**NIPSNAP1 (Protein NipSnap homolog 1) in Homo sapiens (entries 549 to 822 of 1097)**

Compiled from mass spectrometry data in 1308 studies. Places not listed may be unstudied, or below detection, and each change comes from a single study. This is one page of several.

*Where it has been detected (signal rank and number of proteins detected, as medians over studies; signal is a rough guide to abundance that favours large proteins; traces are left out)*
trigeminal ganglion: no. 1200 of 2300 (1 study)
NCI-H1650 cells: no. 1500 of 3300 (1 study)
QH cells: no. 1500 of 3500 (1 study)
SET-2 cells: no. 2000 of 5900 (1 study)
KM12SM cells: no. 2100 of 6700 (1 study)
CFPAC-1 cells: no. 1200 of 2200 (2 studies, 1100 to 1300)
HEK293T cells (Homo sapiens with Severe acute respiratory syndrome coronavirus 2): no. 1900 of 5200 (1 study)
renal proximal tubular epithelial cells: no. 2300 of 7500 (1 study)
appendix: no. 1200 of 2000 (1 study)
placenta barrier model: no. 2200 of 7000 (1 study)
OMM2.3 cells: no. 1500 of 3300 (1 study)
cervical squamous cell carcinoma cells: no. 2100 of 6300 (1 study)
head and neck squamous cell carcinoma tumor: no. 2500 of 9200 (1 study)
N/TERT keratinocytes: no. 1800 of 4700 (1 study)
MRC-5 cells (Homo sapiens with Simian adenovirus Y25 with Severe acute respiratory syndrome coronavirus 2): no. 2000 of 5900 (1 study)
coronary artery smooth muscle cells: no. 1600 of 3600 (2 studies, 1500 to 1600)
MM.1S cells: no. 2000 of 5600 (8 studies, middle half 1800 to 2300)
C-28/I2 cells: no. 1600 of 3800 (1 study)
A375 cells: no. 2100 of 6000 (13 studies, middle half 1400 to 2900)
SGBS preadipocytes: no. 1400 of 2600 (1 study)
HFF-1 cells: no. 1800 of 4700 (4 studies, 1500 to 2300)
NCI-H1568 cells: no. 2300 of 7200 (1 study)
dermis: no. 1300 of 2500 (2 studies, 1000 to 1700)
OE19 cells: no. 1500 of 3200 (1 study)
gastric tumor tissue: no. 1000 of 1500 (1 study)
H226 cells: no. 1500 of 3100 (1 study)
ileum: no. 1600 of 3500 (1 study)
terminal ileum: no. 1000 of 1500 (1 study)
SU.86.86 cells: no. 2400 of 7900 (1 study)
testis: no. 2100 of 5700 (1 study)
SCC61 cells: no. 1600 of 3300 (1 study)
dermal fibroblasts: no. 2000 of 5700 (9 studies, middle half 1700 to 2200)
MUTZ-3 cells: no. 1800 of 4200 (1 study)
A431/CCKBR cells: no. 1600 of 3500 (1 study)
NCI-H929 cells: no. 2500 of 8500 (1 study)
HUVEC: no. 2200 of 6500 (5 studies, 1100 to 2800)
fibroblasts: no. 2100 of 5700 (6 studies, 1100 to 4300)
NCH82 cells: no. 1400 of 2600 (1 study)
LX-2 cells: no. 2300 of 7300 (2 studies, 1800 to 2900)
renal proximal tubular epithelial cells (Homo sapiens with BK polyomavirus): no. 2400 of 7500 (1 study)
UM-UC-3 cells: no. 1800 of 4100 (2 studies, 1300 to 2300)
pancreatic tumor epithelium: no. 1600 of 3200 (1 study)
melanoma tumor: no. 1400 of 2700 (1 study)
stratum corneum: no. 1700 of 3500 (1 study)
PSN1 cells: no. 2600 of 8900 (1 study)
RCC4 cells: no. 2200 of 6300 (1 study)
A549-hACE2 cells: no. 2300 of 6700 (1 study)
SeAx cells: no. 1600 of 3500 (1 study)
U251 cells: no. 2300 of 6600 (2 studies, 1600 to 3000)
MEL202 R625G-DEG cells: no. 2500 of 7900 (1 study)
GAMG cells: no. 2400 of 7000 (2 studies, 1100 to 3600)
mature monocyte-derived dendritic cells: no. 1700 of 3800 (1 study)
HCCLM3 cells: no. 2200 of 5800 (1 study)
451Lu cells: no. 1800 of 4000 (1 study)
NLF cells: no. 1700 of 3600 (1 study)
A549-hACE2 cells (Homo sapiens with Severe acute respiratory syndrome coronavirus 2): no. 2400 of 6700 (1 study)
CuFi-5 cells: no. 1800 of 3700 (1 study)
143B cells: no. 1900 of 4500 (1 study)
tumor: no. 2300 of 6200 (1 study)
pericytes (Homo sapiens with Severe acute respiratory syndrome coronavirus 2): no. 2300 of 6500 (1 study)
pericytes (Homo sapiens with Human immunodeficiency virus 1 with Severe acute respiratory syndrome coronavirus 2): no. 2300 of 6500 (1 study)
LS1034 cells: no. 2600 of 7900 (1 study)
temporal artery: no. 1900 of 4200 (1 study)
SW480 cells: no. 2400 of 6900 (7 studies, 1700 to 4600)
sperm: no. 2100 of 5000 (4 studies, 1200 to 3200)
HLE-B3 cells: no. 2000 of 4600 (1 study)
myoblasts: no. 1300 of 2000 (1 study)
esophageal epithelium: no. 1500 of 2500 (1 study)
ME-1 cells: no. 2200 of 5800 (1 study)
skin fibroblasts: no. 2000 of 4400 (7 studies, 1400 to 2600)
giant cell tumor of bone cells: no. 2500 of 7000 (1 study)
iPSC-derived macrophages: no. 2000 of 4500 (4 studies, 1800 to 3100)
occipital artery: no. 1900 of 4200 (1 study)
fibroblastic foci: no. 1600 of 2700 (1 study)
HL-60 cells: no. 2200 of 5600 (2 studies, 1200 to 3300)
skull: no. 1900 of 4200 (2 studies, 1700 to 2200)
3D bone model: no. 1700 of 3300 (1 study)
urothelial cells (Homo sapiens with BK polyomavirus): no. 2600 of 7500 (1 study)
MelJuSo cells: no. 2100 of 5000 (2 studies, 1200 to 3100)
monocyte-derived mature dendritic cells (Homo sapiens with Human alphaherpesvirus 1): no. 1900 of 3900 (1 study)
iPSC-derived retinal pigment epithelium: no. 2600 of 7600 (1 study)
OECM-1 cells: no. 2500 of 6700 (1 study)
COR-L24 cells: no. 2800 of 8500 (1 study)
Tig120 fibroblasts: no. 1800 of 3500 (1 study)
KCNR cells: no. 2800 of 8700 (1 study)
HMEC-1 cells: no. 1800 of 3300 (1 study)
MOLM-13 cells: no. 2600 of 7600 (2 studies, 1800 to 3400)
skeletal muscle myotubes: no. 1800 of 3400 (2 studies, 1400 to 2100)
SD-1 cells: no. 2300 of 5700 (1 study)
skin: no. 2000 of 4200 (6 studies, 1400 to 2600)
SUM159PT cells: no. 2300 of 5600 (4 studies, 1400 to 2800)
HFF-1 cells (Homo sapiens with Human betaherpesvirus 5): no. 2200 of 5100 (1 study)
MAST109 cells: no. 2900 of 8700 (1 study)
liver sinusoidal endothelial cells: no. 2600 of 6800 (1 study)
hematopoietic stem cells: no. 1800 of 3500 (1 study)
ovarian clear cell carcinoma cells: no. 2400 of 6100 (1 study)
adipose-derived stem cells: no. 1700 of 3100 (1 study)
HUVEC-CS cells: no. 2400 of 5900 (1 study)
T2 cells: no. 2100 of 4700 (1 study)
brain microvascular endothelial cells: no. 2200 of 4900 (5 studies, 1900 to 2500)
C1R cells: no. 1500 of 2200 (1 study)
THP-1 cells (Homo sapiens with Semliki Forest virus): no. 2200 of 4900 (1 study)
TIG-3 cells: no. 2600 of 6700 (1 study)
Mast97 cells: no. 3000 of 8700 (1 study)
MKN cells: no. 1500 of 2200 (1 study)
endothelial cells: no. 2100 of 4300 (1 study)
HPDE cells: no. 1600 of 2500 (1 study)
U1 cells (Homo sapiens with Human immunodeficiency virus 1): no. 2500 of 6400 (1 study)
ABC-1 cells: no. 1800 of 3300 (1 study)
monocytes: no. 1700 of 2800 (1 study)
WM-266-4 cells: no. 1600 of 2500 (1 study)
pancreatic stroma: no. 2300 of 5300 (1 study)
K562 cells: no. 2700 of 6900 (16 studies, middle half 2200 to 3300)
Patu-T cells: no. 1700 of 2800 (1 study)
fibroblasts (Homo sapiens with Human betaherpesvirus 5): no. 2700 of 6900 (1 study)
intermediate monocytes: no. 2100 of 4100 (1 study)
fibroblasts (Homo sapiens with human cytomegalovirus): no. 2600 of 6600 (1 study)
muscle-tendon tissue: no. 1800 of 3000 (1 study)
MFM223 and MDA-MB-231 cells: no. 2700 of 6900 (1 study)
dermal lymphatic endothelial cells: no. 2200 of 4600 (1 study)
HFFF-TERT fibroblasts (Homo sapiens with human cytomegalovirus): no. 2500 of 5800 (1 study)
monocyte-derived macrophages: no. 2300 of 5000 (8 studies, middle half 1700 to 2600)
LN-229 cells: no. 1700 of 2900 (1 study)
urothelial cells: no. 2900 of 7500 (1 study)
olfactory mucosa: no. 1900 of 3300 (1 study)
SUIT-2 cells: no. 1700 of 2500 (1 study)
RT-112 cells: no. 1700 of 2600 (1 study)
SKM-1 cells: no. 2600 of 6000 (1 study)
RS4;11 cells: no. 2500 of 5800 (1 study)
SK-BR-3 cells: no. 2500 of 5600 (3 studies, 250 to 3800)
tumor pericytes: no. 2500 of 5600 (1 study)
BxPC-3 cells: no. 1600 of 2400 (1 study)
PL45 cells: no. 1700 of 2500 (1 study)
skin mast cells: no. 1800 of 2900 (1 study)
mature monocyte-derived dendritic cells (Homo sapiens with human herpesvirus 1): no. 2100 of 3800 (1 study)
HFF-1 cells (Homo sapiens with Monkeypox virus): no. 1900 of 3000 (1 study)
cancer cell lines: no. 2800 of 6900 (2 studies, 1900 to 3700)
pelvis: no. 2500 of 5400 (1 study)
ML-2 cells: no. 2600 of 5800 (1 study)
MDA-MB-231 cells: no. 2500 of 5300 (20 studies, middle half 2100 to 3300)
HBEC3-KT cells: no. 2300 of 4600 (1 study)
Hs 766T cells: no. 1800 of 2700 (1 study)
OCI-Ly1 cells: no. 3100 of 7900 (1 study)
LPS141 cells: no. 2800 of 6600 (1 study)
SIG-M5 cells: no. 2700 of 5800 (1 study)
subcutaneous adipose tissue: no. 2400 of 4800 (2 studies, 1700 to 3100)
monocytes (Homo sapiens with Zika virus): no. 1900 of 2800 (1 study)
AsPC-1 cells: no. 2600 of 5300 (2 studies, 1300 to 3800)
ERα-CALUX cells: no. 2400 of 4700 (1 study)
KYSE-270 cells: no. 3200 of 8300 (1 study)
OCI-AML2 cells: no. 2600 of 5200 (2 studies, 2000 to 3200)
adipose tissue mast cells: no. 2000 of 3000 (1 study)
HFFF2 cells: no. 3000 of 6700 (1 study)
mitral valve: no. 2000 of 3000 (1 study)
HCT-15 cells: no. 2800 of 5900 (2 studies, 1500 to 4100)
circulating osteoprogenitor cells: no. 2000 of 2900 (1 study)
low-grade serous ovarian cancer cells: no. 2100 of 3400 (1 study)
Panc 10.05 cells: no. 2700 of 5500 (1 study)
BJ-5ta cells: no. 2900 of 6400 (1 study)
low-density neutrophils: no. 2000 of 3100 (1 study)
trophectoderm stem cells: no. 2000 of 3000 (1 study)
epidermis of skin equivalent: no. 2200 of 3700 (1 study)
SNU-C5 cells (Homo sapiens with Escherichia coli): no. 3600 of 9100 (1 study)
activated CD4+ T cells: no. 2200 of 3400 (1 study)
U937 cells: no. 2900 of 5800 (5 studies, 2300 to 3600)
vertebra: no. 2800 of 5700 (1 study)
hTERT RPE-1 cells: no. 3300 of 7800 (2 studies, 2800 to 3900)
naive pluripotent stem cells: no. 2500 of 4300 (1 study)
MCF7 and T47D cells: no. 3300 of 7400 (1 study)
bone marrow stromal stem cells: no. 2400 of 3700 (1 study)
HEL92.1.7 cells: no. 3000 of 5800 (1 study)
femoral artery: no. 2400 of 3600 (1 study)
SNU-C5 cells: no. 3500 of 8000 (1 study)
RPTEC/TERT1 cells: no. 2500 of 4000 (1 study)
adipocytes: no. 2400 of 3700 (2 studies, 2000 to 2800)
bone marrow mesenchymal progenitor cells: no. 2300 of 3500 (1 study)
luminal progenitor cells: no. 3000 of 5800 (1 study)
A375R cells: no. 3000 of 5600 (1 study)
PLB-985 cells: no. 3100 of 5900 (1 study)
SCC13 cells: no. 2700 of 4400 (1 study)
SK-MEL-147 cells: no. 3700 of 8000 (1 study)
aortic valve: no. 2600 of 3800 (1 study)
BLM cells: no. 3700 of 7700 (1 study)
HFFF-TERT fibroblasts: no. 3500 of 6900 (2 studies, 3400 to 3500)
HFFF-TERT fibroblasts (Homo sapiens with Human betaherpesvirus 5): no. 3600 of 7000 (2 studies, 2900 to 4200)
PL-21 cells: no. 3200 of 5700 (1 study)
KG-1 cells: no. 3400 of 6000 (1 study)
HaCaT cells (Homo sapiens with Human alphaherpesvirus 1): no. 3300 of 5800 (1 study)
HFFF-TERT fibroblasts (Homo sapiens with Vaccinia virus): no. 3600 of 6900 (2 studies, 3500 to 3800)
WM239A cells: no. 3700 of 7200 (1 study)
HFFF2 cells (Homo sapiens with Human betaherpesvirus 5): no. 3600 of 6800 (1 study)
JJN-3 cells: no. 4100 of 8400 (1 study)
EOL-1 cells: no. 3400 of 5900 (1 study)
blood neutrophils: no. 3100 of 4700 (2 studies, 3000 to 3100)
UT-7 cells: no. 3500 of 5900 (1 study)
MDA-MB-231-LM2 cells: no. 3400 of 5600 (1 study)
MM6 cells: no. 3500 of 5900 (1 study)
vertebra bone marrow: no. 3400 of 5400 (1 study)
pelvis bone marrow: no. 3500 of 5500 (1 study)
SW1990 cells: no. 3900 of 7000 (1 study)
ES-2 cells: no. 3300 of 4800 (1 study)
Mono-Mac-6 cells: no. 3700 of 6000 (1 study)
K029A cells: no. 4100 of 6600 (1 study)
OCI-AML5 cells: no. 3900 of 5900 (1 study)
fibroblasts (Homo sapiens with Murine respirovirus): no. 4400 of 7300 (1 study)
SK-MEL-2 cells: no. 4400 of 6600 (1 study)
KBM-7 cells: no. 4700 of 7500 (1 study)
EA.hy926 cells: no. 4900 of 7900 (2 studies, 3500 to 6300)
THP-1 macrophages (Homo sapiens with Vaccinia virus): no. 5000 of 7200 (1 study)

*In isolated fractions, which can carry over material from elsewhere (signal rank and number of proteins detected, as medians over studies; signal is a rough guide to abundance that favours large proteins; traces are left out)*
SH-SY5Y cells, cell surface: no. 44 of 2300 (1 study)
iPSC-derived motor neurons, synaptosomes: no. 87 of 3300 (1 study)
angular gyrus, Sarkosyl-soluble fraction: no. 110 of 4000 (1 study)
substantia nigra, synaptosomes: no. 75 of 1100 (1 study)
HCT116 cells, mitochondria: no. 120 of 1900 (2 studies, 110 to 130)
iPSC-derived cortical neurons, insoluble fraction: no. 170 of 3200 (1 study)
U2OS cells, mitochondrial membranes: no. 180 of 3600 (1 study)
liver, low-speed pellet: no. 190 of 3600 (1 study)
kidney organoids, cellular fraction: no. 220 of 4100 (1 study)
myeloma plasma cells, cell surface: no. 160 of 2000 (1 study)
HEK293T cells, mitochondria: no. 210 of 2800 (3 studies, 110 to 320)
SH-SY5Y cells, mitochondria: no. 220 of 3000 (1 study)
brain, extracellular matrix: no. 140 of 1200 (1 study)
liver, microsomes: no. 260 of 3800 (1 study)
SH-SY5Y cells, extracellular neuromelanin-like granules: no. 200 of 1900 (1 study)
liver, mitochondria: no. 110 of 480 (1 study)
HEK293 cells, nucleoplasm: no. 310 of 3700 (2 studies, 170 to 460)
HAP1 cells, mitochondria: no. 290 of 2700 (1 study)
fetal cortex cerebroids, soluble ECM fraction: no. 290 of 2800 (1 study)
Caco-2 cells, culture medium: no. 250 of 2000 (1 study)
Kelly cells, plasma membrane: no. 320 of 3400 (1 study)
C-33 A cells, cytoplasm: no. 270 of 2300 (1 study)
HEK293T cells, mitoribosomes: no. 140 of 580 (1 study)
SK-N-BE(2)-C cells, plasma membrane: no. 400 of 4900 (1 study)
MCF7 cells, membrane and organelle fraction: no. 240 of 1800 (1 study)
kidney organoids, extracellular matrix: no. 340 of 3500 (1 study)
fetal cortex cerebroids, cellular CHAPS-soluble fraction: no. 320 of 2700 (1 study)
fibroblasts, mitochondria: no. 310 of 2300 (1 study)
NGP cells, plasma membrane: no. 480 of 5500 (1 study)
HepG2 cells, mitochondria: no. 270 of 1700 (1 study)
LAPC-4 cells, extracellular vesicles: no. 510 of 5600 (1 study)
U2OS cells, mitochondria: no. 310 of 2100 (1 study)
SUP-B15 cells, cell surface: no. 330 of 2300 (1 study)
kidney tubulointerstitium, cellular fraction: no. 320 of 2000 (1 study)
HEK293 cells, mitochondria: no. 390 of 2900 (7 studies, 230 to 710)
induced pluripotent stem cells, mitochondria-enriched membranes: no. 430 of 3300 (1 study)
angular gyrus, sarkosyl-insoluble fraction: no. 660 of 7500 (1 study)
glomerulus, cellular fraction: no. 370 of 2300 (1 study)
cerebral cortex, sarkosyl-insoluble fraction: no. 330 of 1800 (1 study)
NCCIT cells, membranes: no. 460 of 3400 (1 study)
U2OS cells, mitochondria-enriched membranes: no. 500 of 3900 (1 study)
brain white matter, myelin: no. 550 of 4600 (1 study)
EBV B lymphoblastoid cells, cell surface: no. 430 of 2700 (1 study)
liver, RIPA-soluble fraction: no. 400 of 2200 (1 study)
L363 cells, cell surface: no. 460 of 3000 (1 study)
cerebral cortex, microvessels: no. 670 of 6100 (1 study)
HCT116 cells, cytoplasm: no. 500 of 3200 (1 study)
cerebral cortex, synaptoneurosomes: no. 650 of 5400 (1 study)
HEK293F cells, cytoplasm: no. 680 of 5700 (1 study)
HCT116 cells, membranes: no. 560 of 3800 (1 study)
RS4;11 cells, cell surface: no. 480 of 2600 (1 study)
HD-MB03 cells, nucleus: no. 440 of 2200 (1 study)
RPMI 8226 cells, cell surface: no. 510 of 2900 (2 studies, 470 to 540)
pancreatic cancer cell lines, cell surface: no. 590 of 3600 (1 study)
HCT116 cells, nucleus: no. 640 of 4100 (2 studies, 510 to 760)
engineered vascular tissue, ECM-enriched extract (guanidine): no. 880 of 7800 (1 study)
BV-173 cells, cell surface: no. 510 of 2500 (1 study)
K562 cells, mitochondria soluble fraction: no. 480 of 2200 (1 study)
Caco-2 cells, membranes: no. 530 of 2600 (1 study)
kidney tubulointerstitium, extracellular matrix-enriched fraction: no. 410 of 1500 (1 study)
KE-37 cells, centrosomes: no. 580 of 3000 (1 study)
OVCAR-8 cells, cell surface: no. 390 of 1300 (1 study)
P493-6 cells, membranes: no. 560 of 2700 (1 study)
HEK293F cells, microsomes: no. 640 of 3500 (1 study)
HEK293 cells, exported nanoparticle-condensate complexes: no. 550 of 2500 (1 study)